Title: Glutamate-rich WD repeat-containing protein 1 (NCU09521), Neurospora crassa

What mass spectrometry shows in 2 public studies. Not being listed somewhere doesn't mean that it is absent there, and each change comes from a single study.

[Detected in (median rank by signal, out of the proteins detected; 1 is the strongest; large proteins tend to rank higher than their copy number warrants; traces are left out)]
cultured cells  rank 920 of 2800 (1 study)
conidia  rank 1300 of 3600 (1 study)
mycelium  rank 2300 of 3600 (1 study)